== Effect of SETDB1 knockdown on the TGF-beta1-induced secretome of human Duchenne muscular dystrophy myotubes ==

Myotubes immortalized from a Duchenne muscular dystrophy patient were transfected with an siRNA against SETDB1 or a control siRNA. Both were then given a 5-hour TGF-beta1 pulse (20 ng/ml), and the proteins released into fresh serum-free medium over the next 72 hours were compared. SETDB1 is an H3K9 methyltransferase thought to sustain the TGF-beta-driven fibrotic response. This comparison asks which TGF-beta-conditioned secreted factors depend on it.

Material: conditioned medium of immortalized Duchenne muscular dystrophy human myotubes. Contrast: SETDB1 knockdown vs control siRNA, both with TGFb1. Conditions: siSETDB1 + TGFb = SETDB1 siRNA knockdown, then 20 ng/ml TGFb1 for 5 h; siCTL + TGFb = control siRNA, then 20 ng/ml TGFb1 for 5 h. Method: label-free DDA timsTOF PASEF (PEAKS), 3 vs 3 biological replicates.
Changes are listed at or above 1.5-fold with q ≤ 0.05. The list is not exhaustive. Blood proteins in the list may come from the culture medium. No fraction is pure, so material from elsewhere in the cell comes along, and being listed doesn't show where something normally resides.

Of 2403 proteins compared, 31 were higher and 15 lower in “siSETDB1 + TGFb” than in “siCTL + TGFb”.

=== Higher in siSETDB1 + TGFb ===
LMAN1 (Protein ERGIC-53): 4.3-fold, 3/3 agree, q=0.04; FKBP14 (Peptidyl-prolyl cis-trans isomerase FKBP14): 3.2-fold, 3/3 agree, q=0.04; SDF4 (45 kDa calcium-binding protein): 1.8-fold, 3/3 agree, q=0.04.

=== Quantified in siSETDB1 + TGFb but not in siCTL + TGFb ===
CILP2 (Cartilage intermediate layer protein 2): 3/3 replicates; SAMD9 (Sterile alpha motif domain-containing protein 9): 3/3 replicates; CDC37L1 (Hsp90 co-chaperone Cdc37-like 1): 3/3 replicates; PPP4R2 (Serine/threonine-protein phosphatase 4 regulatory subunit 2): 3/3 replicates; BST1 (ADP-ribosyl cyclase/cyclic ADP-ribose hydrolase 2): 3/3 replicates; VPS4B (Vacuolar protein sorting-associated protein 4B): 3/3 replicates; XYLT2 (Xylosyltransferase 2): 3/3 replicates; CCNY (Cyclin-Y): 3/3 replicates; MEMO1 (Protein MEMO1): 3/3 replicates; IDUA (Alpha-L-iduronidase): 3/3 replicates; CREB3L1 (Cyclic AMP-responsive element-binding protein 3-like protein 1): 3/3 replicates; EFL1 (Elongation factor-like GTPase 1): 3/3 replicates; IFT27 (Intraflagellar transport protein 27 homolog): 3/3 replicates; TXLNA (Alpha-taxilin): 3/3 replicates; SRSF11 (Serine/arginine-rich splicing factor 11): 3/3 replicates; SH3PXD2B (SH3 and PX domain-containing protein 2B): 3/3 replicates; PIP4K2A (Phosphatidylinositol 5-phosphate 4-kinase type-2 alpha): 3/3 replicates; DNAJC7 (DnaJ homolog subfamily C member 7): 3/3 replicates; RBM39 (RNA-binding protein 39): 3/3 replicates; TACC1 (Transforming acidic coiled-coil-containing protein 1): 3/3 replicates; IDH2 (Isocitrate dehydrogenase [NADP], mitochondrial): 3/3 replicates; ARL8A (ADP-ribosylation factor-like protein 8A): 3/3 replicates; TCEAL4 (Transcription elongation factor A protein-like 4): 3/3 replicates.
SCLY (Selenocysteine lyase): 3/3 replicates; EXOC4 (Exocyst complex component 4): 3/3 replicates; TNPO2 (Transportin-2): 3/3 replicates; MYO1B (Unconventional myosin-Ib): 3/3 replicates; DECR1 (2,4-dienoyl-CoA reductase [(3E)-enoyl-CoA-producing], mitochondrial): 3/3 replicates.

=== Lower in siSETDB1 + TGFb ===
SUB1 (Activated RNA polymerase II transcriptional coactivator p15): 6.2-fold, 3/3 agree, q=0.01; H1-2 (Histone H1.2): 4.3-fold, 3/3 agree, q=0.04; NTM (Neurotrimin): 4.1-fold, 3/3 agree, q=0.01; ST8SIA2 (Alpha-2,8-sialyltransferase 8B): 3.6-fold, 3/3 agree, q=0.04; CHST3 (Carbohydrate sulfotransferase 3): 3.3-fold, 3/3 agree, q=0.04; SLITRK4 (SLIT and NTRK-like protein 4): 3.3-fold, 3/3 agree, q=0.01; ADAM10 (Disintegrin and metalloproteinase domain-containing protein 10): 3.1-fold, 3/3 agree, q=0.04; PTGDS (Prostaglandin-H2 D-isomerase): 2.5-fold, 3/3 agree, q=0.04; THBS2 (Thrombospondin-2): 2.5-fold, 3/3 agree, q=0.006; EMILIN1 (EMILIN-1): 2.2-fold, 3/3 agree, q=0.01; COL15A1 (Collagen alpha-1(XV) chain): 2.2-fold, 3/3 agree, q=0.04; NEXN (Nexilin): 2-fold, 3/3 agree, q=0.04; ITGBL1 (Integrin beta-like protein 1): 1.9-fold, 3/3 agree, q=0.04; SERPINF1 (Pigment epithelium-derived factor): 1.7-fold, 3/3 agree, q=0.04; IGFBP5 (Insulin-like growth factor-binding protein 5): 1.7-fold, 3/3 agree, q=0.04.

Proteins lower after knockdown include several extracellular matrix and secreted factors: the elastic-fibre glycoprotein EMILIN1, thrombospondin-2, collagen XV, IGFBP5, PEDF (SERPINF1), integrin beta-like 1 and ADAM10. Many of the proteins found only with knockdown are low-abundance intracellular proteins, such as IDH2, EFL1 and cyclin-Y. Their presence may reflect release from cells rather than true secretion and should be read cautiously. The replicates are repeat cultures of one patient's cell line, not different individuals.